DENND2B, DENN domain-containing protein 2B, Homo sapiens [P78524]

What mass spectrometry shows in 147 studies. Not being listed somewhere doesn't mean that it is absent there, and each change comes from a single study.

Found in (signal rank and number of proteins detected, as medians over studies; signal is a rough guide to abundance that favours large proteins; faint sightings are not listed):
- anus | rank 780 of 2600 (1 study)
- fibroblasts (Homo sapiens with Murine respirovirus) | rank 1600 of 7300 (1 study)
- HFFF2 cells | rank 1900 of 6700 (1 study)
- D283 Med cells | rank 2300 of 9600 (1 study)
- MRC-5 cells | rank 1900 of 5900 (1 study)
- ARPE-19 cells | rank 2500 of 8300 (1 study)
- MRC-5 cells (Homo sapiens with Simian adenovirus Y25 with Severe acute respiratory syndrome coronavirus 2) | rank 2100 of 5900 (1 study)
- MEL202 R625G-DEG cells | rank 2700 of 7900 (1 study)
- cancer cell lines | rank 2600 of 7300 (1 study)
- mesangial cells | rank 2500 of 6800 (1 study)
- TIG-3 cells | rank 2600 of 6700 (1 study)
- anterior lens capsule | rank 2400 of 5500 (1 study)
- HFFF-TERT fibroblasts (Homo sapiens with human cytomegalovirus) | rank 2500 of 5800 (1 study)
- lentoid bodies | rank 3000 of 8700 (1 study)
- skin tumor | rank 2700 of 6500 (1 study)
- prostate | rank 1700 of 2500 (1 study)
- iPSC-derived macrophages | rank 3300 of 9100 (1 study)
- hCMEC/D3 cells | rank 2000 of 3200 (1 study)
- spleen | rank 2000 of 3200 (1 study)
- NCI-H1650 cells | rank 2100 of 3300 (1 study)
- colorectal tumor | rank 3800 of 10000 (1 study)
- liver | rank 3000 of 5900 (4 studies, 780 to 4800)
- HFFF-TERT fibroblasts | rank 3300 of 6900 (2 studies, 2900 to 3700)
- tumor | rank 3100 of 6200 (1 study)
- SU.86.86 cells | rank 3600 of 7900 (1 study)
- iPSC-derived astrocytes | rank 3400 of 6800 (4 studies, 2600 to 4700)
- iPSC-derived astrocytes (Homo sapiens with JC polyomavirus) | rank 3600 of 7600 (1 study)
- HFFF-TERT fibroblasts (Homo sapiens with Vaccinia virus) | rank 3400 of 6900 (2 studies, 3100 to 3700)
- granulosa cells | rank 3000 of 5200 (2 studies, 2900 to 3100)
- keratinocytes | rank 2600 of 3800 (1 study)
- BT-20 cells | rank 3900 of 8100 (1 study)
- iPSC-derived midbrain progenitor cells | rank 3600 of 6700 (1 study)
- pancreatic cancer cells | rank 3500 of 6300 (1 study)
- skin | rank 3300 of 5400 (1 study)
- Hep3B2.1-7 cells | rank 3700 of 6600 (1 study)
- MDA-MB-231 cells | rank 3700 of 6400 (3 studies, 3300 to 5400)
- esophagus | rank 3600 of 6000 (1 study)
- osteoblasts | rank 3900 of 7100 (1 study)
- dermal fibroblasts | rank 4100 of 7500 (2 studies, 3300 to 4800)
- neural stem cells | rank 4300 of 8400 (2 studies, 3900 to 4700)
- kidney tubular epithelial cells | rank 4500 of 9200 (1 study)
- HEK293 cells | rank 4300 of 8400 (2 studies, 2200 to 6400)
- mesenchymal stem cells | rank 4100 of 7200 (2 studies, 3400 to 4800)
- skin fibroblasts | rank 4000 of 6500 (2 studies, 2400 to 5500)
- adrenal gland | rank 3900 of 6300 (3 studies, 950 to 4300)
- urothelial cells | rank 4300 of 7500 (1 study)
- SK-MEL-28 cells | rank 5300 of 11000 (1 study)
- cerebral organoids | rank 4200 of 6800 (2 studies, 3300 to 5100)
- urothelial cells (Homo sapiens with BK polyomavirus) | rank 4500 of 7500 (1 study)
- SH-SY5Y cells | rank 5000 of 9400 (5 studies, 4000 to 6400)
- glioma stem cells | rank 4800 of 8500 (2 studies, 4200 to 5500)
- cholangiocytes | rank 4500 of 7500 (1 study)
- 1BR3-hTERT cells | rank 4500 of 7400 (1 study)
- ovarian tumor | rank 4700 of 8100 (2 studies, 4100 to 5400)
- A-498 cells | rank 4500 of 7400 (1 study)
- U2OS cells | rank 4800 of 8100 (4 studies, 3900 to 6200)
- WM239A cells | rank 4500 of 7200 (1 study)
- pancreatic tumor | rank 4900 of 8200 (2 studies, 4300 to 5500)
- breast | rank 4600 of 7300 (1 study)
- pancreas | rank 4300 of 6400 (1 study)
- synovial membrane | rank 4600 of 7000 (1 study)
- kidney | rank 4400 of 6400 (1 study)
- PANC-1 cells | rank 5000 of 8200 (2 studies, 4900 to 5100)
- iPSC-derived cardiomyocytes | rank 5800 of 11000 (1 study)
- renal proximal tubular epithelial cells (Homo sapiens with BK polyomavirus) | rank 4800 of 7500 (1 study)
- Huh7 cells | rank 5600 of 9800 (3 studies, 2100 to 5700)
- NCI-H1568 cells | rank 4800 of 7200 (1 study)
- renal proximal tubular epithelial cells | rank 4900 of 7500 (1 study)
- articular chondrocytes | rank 4800 of 7200 (1 study)
- HaCaT cells (Homo sapiens with Human alphaherpesvirus 1) | rank 4600 of 6600 (1 study)
- SNU-423 cells | rank 4600 of 6600 (1 study)
- iPSC-derived endothelial cells | rank 4700 of 6700 (1 study)
- embryonic stem cells | rank 5500 of 9200 (2 studies, 4800 to 6200)
- A549 cells | rank 5400 of 8700 (2 studies, 4700 to 6100)
- osteosarcoma cells | rank 4900 of 7100 (1 study)
- cultured cancer cells | rank 5400 of 8300 (1 study)
- HMC3 cells | rank 5400 of 8200 (1 study)
- NCI-H660 cells | rank 5900 of 9500 (1 study)
- MD55A3 cells | rank 5300 of 7700 (1 study)
- MDA-MB-468 cells | rank 6300 of 11000 (1 study)
- 1321N1 cells | rank 6300 of 11000 (1 study)
- foreskin fibroblasts | rank 5800 of 8800 (1 study)
- HCT116 cells | rank 6500 of 11000 (1 study)
- HaCaT cells | rank 5700 of 8400 (3 studies, 4500 to 6600)
- lung | rank 6200 of 9800 (2 studies, 6100 to 6300)
- embryoid bodies | rank 6100 of 8900 (1 study)
- head and neck squamous cell carcinoma tumor | rank 6300 of 9200 (1 study)
- Merkel cell carcinoma xenograft tumor (Homo sapiens with Mus musculus) | rank 6800 of 11000 (1 study)
- LS180 cells | rank 7500 of 11000 (1 study)

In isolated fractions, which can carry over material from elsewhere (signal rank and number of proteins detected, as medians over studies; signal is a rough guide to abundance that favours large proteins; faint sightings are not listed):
- fibroblasts, organelles (Homo sapiens with Murine respirovirus) | rank 1800 of 6700 (1 study)
- fibroblasts, nucleus (Homo sapiens with Murine respirovirus) | rank 2000 of 6600 (1 study)

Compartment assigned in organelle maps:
- nucleus (UniProt gives cytoplasm and cell cortex) | U2OS cells, CFBE41o- cells
- actin cytoskeleton | HEK293 cells

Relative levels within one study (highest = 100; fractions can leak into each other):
- soft tissue cancer cell lines 100, autonomic ganglia cancer cell lines 82, bone cancer cell lines 68, central nervous system cancer cell lines 60, down to haematopoietic and lymphoid cancer cell lines 16
- SUM149PT cells 100, MDA-MB-157 cells 73, HCC1143 cells 65, BT-20 cells 55, down to T47D cells 19
- SUP-B15 cells 100, TMD5 cells 90, COG-LL-332h cells 52, Jurkat cells 40, down to P12-ICHIKAWA cells 9
- fractions of neural stem cells: nucleus 100, whole 45, cytosol 25

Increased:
- human 22Rv1 prostate cancer cells vs human RWPE-1 benign prostate epithelial cells | 22Rv1 prostate cancer cells vs benign RWPE-1 cells, both in MEM | 4× (n=3)
- migrasomes purified from human 786-O renal carcinoma cells | ITM2B knockdown vs control | 2.1× (n=3)
- embryoid bodies differentiated from human hi12 iPSCs vs human hi12 induced pluripotent stem cells | embryoid bodies vs iPSCs | 2.7× (n=3)
- human HCCLM3 hepatocellular carcinoma cells | TGFB1 (10 ng/mL, 48 h) vs untreated | 2.3× (n=3)
- human HEK293T cells | chronic heat stress 39 °C for 4 days vs 37 °C, Hsp90α knockout | 1.6× (n=3)
- H9 human embryonic stem cells differentiating into induced neurons by NGN2 induction | day 1 vs day 0 of neuronal differentiation | 2.2× (n=2)
- H9 human embryonic stem cells differentiating into induced neurons by NGN2 induction | day 2 vs day 0 of neuronal differentiation | 4× (n=2)
- H9 human embryonic stem cells differentiating into induced neurons by NGN2 induction | day 4 vs day 0 of neuronal differentiation | 7.7× (n=2)
- H9 human embryonic stem cells differentiating into induced neurons by NGN2 induction | day 6 vs day 0 of neuronal differentiation | 6.8× (n=2); this study has 3 more such comparisons
- decellularized extracellular matrix deposited by iPSC-derived cardiac fibroblasts | pro-fibrotic conditions (no bFGF, higher seeding density) vs control (bFGF) | 3.1× (n=3)
- human induced pluripotent stem cells differentiated into keratinocytes in culture | passage 0 vs day 17 of differentiation | 2× (n=5)
- human KOLF2.1J iPSCs differentiated into neurons in culture | day 3 of neuronal differentiation vs undifferentiated iPSCs | 6.4× (n=5)
- human KOLF2.1J iPSCs differentiated into neurons in culture | day 7 of neuronal differentiation vs undifferentiated iPSCs | 2.2× (n=5)
- human KOLF2.1J iPSCs differentiated into neurons in culture | day 10 of neuronal differentiation vs undifferentiated iPSCs | 1.6× (n=5)
- human Ff-I01 iPSCs differentiated into hepatocyte-like cells in 2D culture | day 4 of differentiation vs day 0 iPSCs | 2.1× (n=2)
- human Ff-I01 iPSCs differentiated into hepatocyte-like cells in 2D culture | day 7 of differentiation vs day 0 iPSCs | 3.3× (n=3)
- human Ff-I01 iPSCs differentiated into hepatocyte-like cells in 2D culture | day 9 of differentiation vs day 0 iPSCs | 2.9× (n=3)
- human Ff-I01 iPSCs differentiated into hepatocyte-like cells in 2D culture | day 11 of differentiation vs day 0 iPSCs | 3× (n=3); this study has 3 more such comparisons
- human LX2 hepatic stellate cells | TGFb vs serum-free medium alone | 2× (n=3)
- human LX-2 hepatic stellate cell line lysates | TGF-β1 vs untreated | 2× (n=6)
- human RC-K8 lymphoma cell clones | ZNF217 knockout vs wild type | 1.8× (n=4)
- human ReNcell neural stem cells differentiated into neurons | day 3 vs day 0 of neuronal induction, 2D culture | 1.8× (n=2)
- human ReNcell neural stem cells differentiated into neurons | day 8 vs day 0 of neuronal induction, 2D culture | 1.6× (n=2)
- human ReNcell neural stem cells differentiated into neurons | day 18 vs day 0 of neuronal induction, 2D culture | 1.9× (n=2)
- human ReNcell neural stem cells differentiated into neurons | day 3 vs day 0 of neuronal induction, 3D culture | 1.7× (n=2); this study has 2 more such comparisons
- human SH-SY5Y neuroblastoma cells | differentiated vs undifferentiated, wild type | 2.2× (n=3)
- human SK-MEL-2 melanoma cells | CDS2 knockout vs control sgRNA | 1.6× (n=4)
- human SK-N-BE2 neuroblastoma cells expressing Cas9 | MPP8 knockout vs non-targeting control | quantified only in MPP8 knockout (n=3)
- human naive pluripotent stem cells differentiated in 2D culture toward trophectoderm | 2% DMSO vs N2B27 medium without DMSO | 1.8×

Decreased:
- patient-derived GNS166 glioma stem cells cultured as adherent neural stem cell cultures | 5 µM FRB44 vs untreated | 2.2× (n=4)
- patient-derived GNS166 glioma stem cells cultured as adherent neural stem cell cultures | 5 µM FRB56 vs untreated | 2.6× (n=4)
- human HEK293T cells | chronic heat stress 39 °C for 1 day vs 37 °C, wild type | 1.8× (n=3)
- human HEK293T cells | miR-34a vs negative control siRNA | 1.3× (n=5)
- human HEK293T cells | abasic-modified miR-34a vs negative control siRNA | 1.3× (n=5)
- human HFF-1 foreskin fibroblasts | HCMV infection (48 h) vs mock, in wild-type cells | 2.4× (n=4)
- human HFF-1 foreskin fibroblasts | HCMV infection (72 h) vs mock, in wild-type cells | 2.8× (n=4)
- human HFF-1 foreskin fibroblasts | HCMV infection (48 h) vs mock, in ZAP knockout cells | 1.8× (n=4)
- human HFF-1 foreskin fibroblasts | HCMV infection (72 h) vs mock, in ZAP knockout cells | 3.1× (n=4)
- human HT-1080 cells | NCGC-6782 (1 µM, 24 h) vs DMSO | 2.2× (n=4)
- human hTERT-RPE-1 cells synchronised with palbociclib | 15 h (M/early G1) vs 0 h after release from palbociclib arrest | 1.3× (n=2)
- proliferative early-passage human IMR90 lung fibroblasts | Inflachromene (5 days) vs untreated | 1.8× (n=3)
- human induced pluripotent stem cells 201B7 vs human dermal fibroblasts HDF1388 in culture | iPSC 201B7 vs parental dermal fibroblasts | 2× (n=3)
- human NGN3-inducible iPSC-derived neurons (NGN3m line) differentiated in culture | day 5 vs day 3 of doxycycline-induced NGN3 differentiation | quantified only in Day 3 (n=3)
- human OMM2.5 uveal melanoma cells expressing Cas9 with a doxycycline-inducible CDS2 sgRNA | doxycycline-induced CDS2 knockout vs DMSO vehicle | 1.3× (n=3)
- human PC3 cells | compound T (48 h) vs DMSO | 1.7× (n=3)
- in vitro differentiated human SGBS adipocytes | 10 µM TBBPA vs DMSO (8 days) | 1.6× (n=4)
- human UM-Chor1 chordoma cells expressing Cas9 | TBXT-inhibiting DARPin D4 vs control DARPin E3_5, both with IGFBP3 knockout | 3.1× (n=3)

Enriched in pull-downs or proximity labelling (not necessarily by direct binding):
- anti-HA pull-downs from human cultured cells arrested in mitosis with nocodazole and treated with BI-2536 | PLK1-3HA pull-down vs control pull-down | quantified only in PLK1-3HA (n=6)
- streptavidin pull-downs of APEX2-labelled proteins from human HEK293T cells expressing APEX2 fusion constructs | wild-type ZFP36L1-APEX2 pull-down vs GFP-APEX2 control | 4.2× (n=3)
- anti-AAK1 immunoprecipitates from human hTERT RPE1 cells | anti-AAK1 IP from wild-type vs AAK1 knockout cells | 5.6× (n=4)

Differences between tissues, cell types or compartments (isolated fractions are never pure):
- human neural stem cells | nucleus vs whole cell input | 2.2× higher (n=4)
- human neural stem cells | nucleus vs cytosol | 3.8× higher (n=4)
- Homo sapiens | fibroblast-like synoviocytes vs mesenchymal stromal cells | 1.9× higher (n=5)

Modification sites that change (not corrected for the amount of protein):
- S105 phosphorylation (P78524): human cardiac myocytes (HCM) in culture | 10% serum (10 min) vs untreated | 4.7× lower (n=4)
- S105 phosphorylation (P78524): human HMEC-1 microvascular endothelial cells | calcium ionophore-derived EVs (30 min) vs PBS | 1.9× lower (n=3)
- S212 phosphorylation (P78524): human ML-1 cells | 10% serum (10 min) vs untreated | 15× higher (n=4)
- S28 and/or S30 phosphorylation (P78524): human RPE-1 retinal pigment epithelial cells | kinase-dead DYRK1A(K188R)-SFB vs wild-type DYRK1A-SFB overexpression | 1.4× lower (n=4)
- S30 phosphorylation (P78524): human cardiac myocytes (HCM) in culture | 10% serum (10 min) vs untreated | 5.4× lower (n=4)
- S309 phosphorylation (P78524): human cardiac myocytes (HCM) in culture | 10% serum (10 min) vs untreated | 9.3× lower (n=4)
- S32 phosphorylation (P78524): human cardiac myocytes (HCM) in culture | 10% serum (10 min) vs untreated | 5.4× lower (n=4)
- S322 phosphorylation (P78524): human cardiac myocytes (HCM) in culture | 10% serum (10 min) vs untreated | 4.4× higher (n=4)
- S368 phosphorylation (P78524): human RC-K8 lymphoma cell clones | ZNF217 knockout vs wild type | 3.2× higher (n=4)
- S465 phosphorylation (P78524): human PANC-1 pancreatic carcinoma cells | vvDD-IL2 vaccinia virus infection vs mock | 1.4× higher (n=4)
- S48 phosphorylation (P78524): human BT-474 cells | 10% serum (10 min) vs untreated | 1.7× lower (n=4)
- S48 phosphorylation (P78524): human cardiac myocytes (HCM) in culture | 10% serum (10 min) vs untreated | 6.1× lower (n=4)
- S48 phosphorylation (P78524): human WM239a melanoma cells stably expressing BRAF V600E | trametinib (1 µM, 2 h) vs DMSO | 4.7× higher (n=4)
- S515 phosphorylation (P78524): human cardiac myocytes (HCM) in culture | 10% serum (10 min) vs untreated | 1.7× lower (n=4)
- S515 phosphorylation (P78524): human foreskin fibroblast HFF-1 cells | monkeypox virus infection (12 h) vs mock | 4.3× higher (n=5)
- S515 phosphorylation (P78524): human foreskin fibroblast HFF-1 cells | monkeypox virus infection (24 h) vs mock | 2.5× higher (n=5)
- S515 phosphorylation (P78524): human ML-1 cells | 10% serum (10 min) vs untreated | 1.6× higher (n=4)
- S531 phosphorylation (P78524): human cardiac myocytes (HCM) in culture | 10% serum (10 min) vs untreated | 2.8× lower (n=4)
- S550 phosphorylation (P78524): human ML-1 cells | 10% serum (10 min) vs untreated | 15× lower (n=4)
- S574 phosphorylation (P78524): human cardiac myocytes (HCM) in culture | 10% serum (10 min) vs untreated | 1.9× lower (n=4)
- S622 phosphorylation (P78524): human cardiac myocytes (HCM) in culture | 10% serum (10 min) vs untreated | 2.7× higher (n=4)
- S622 phosphorylation (P78524): human DLD-1 cells | 10% serum (10 min) vs untreated | 1.8× higher (n=4)
- S622 phosphorylation (P78524): human HaCaT cells | 10% serum (10 min) vs untreated | 6.8× higher (n=4)
- S622 phosphorylation (P78524): human MIA PaCa-2 cells | 10% serum (10 min) vs untreated | 2.1× higher (n=4)
- S622 phosphorylation (P78524): human ML-1 cells | 10% serum (10 min) vs untreated | 2.2× higher (n=4)
- S622 phosphorylation (P78524): human PANC-1 pancreatic carcinoma cells | vvDD-IL2 vaccinia virus infection vs mock | 1.4× higher (n=4)
- S622 phosphorylation (P78524): differentiated human SGBS adipocytes at day 12 | 2 µM rosiglitazone vs solvent control | 2.6× higher (n=4)
- S622 phosphorylation (P78524): human pluripotent stem cells differentiating into cerebral organoids | 4 days vs 0 min of differentiation | 2.1× higher (n=4)
- S622 phosphorylation (P78524): human pluripotent stem cells differentiating into cerebral organoids | 8 days vs 0 min of differentiation | 2.4× higher (n=4)
- S673 phosphorylation (P78524): human cardiac myocytes (HCM) in culture | 10% serum (10 min) vs untreated | 1.8× higher (n=4)
- S673 phosphorylation (P78524): human HaCaT cells | 10% serum (10 min) vs untreated | 14× higher (n=4)
- S673 phosphorylation (P78524): human ML-1 cells | 10% serum (10 min) vs untreated | 3.4× higher (n=4)
- S76 phosphorylation (P78524): human ML-1 cells | 10% serum (10 min) vs untreated | 3.2× lower (n=4)
- S98 phosphorylation (P78524): human cardiac myocytes (HCM) in culture | 10% serum (10 min) vs untreated | 2.2× lower (n=4)
- T364 and/or S368 phosphorylation (P78524): differentiated human SGBS adipocytes at day 12 | 2 µM rosiglitazone vs solvent control | quantified only in solvent (n=4)
- T364 and/or S368 phosphorylation (P78524): differentiated human SGBS adipocytes at day 12 vs human SGBS preadipocytes | differentiated adipocytes (solvent) vs preadipocytes | quantified only in solvent (n=4)
- T415 phosphorylation (P78524): human HaCaT cells | 10% serum (10 min) vs untreated | 10× lower (n=4)
- Y488 phosphorylation (P78524): human MCF10A cells, confluent, 24 h after medium change | PTPRK knockout vs wild type | 2.4× higher (n=3)
- Y501 phosphorylation (P78524): human H1975 lung adenocarcinoma cells | osimertinib-resistant AZR3 vs sensitive parental, both DMSO-treated | 3.7× higher (n=3)
- Y501 phosphorylation (P78524): human H1975 lung adenocarcinoma cells | osimertinib-resistant AZR4 vs sensitive parental, both DMSO-treated | 1.8× higher (n=3)
- Y501 phosphorylation (P78524): human H1975 lung adenocarcinoma cells | osimertinib-resistant AZR3 vs sensitive parental, both treated with 50 nM osimertinib for 1 h | 2.2× higher (n=3)
- Y501 phosphorylation (P78524): human MCF10A cells, confluent, 24 h after medium change | PTPRK knockout vs wild type | 2× higher (n=3)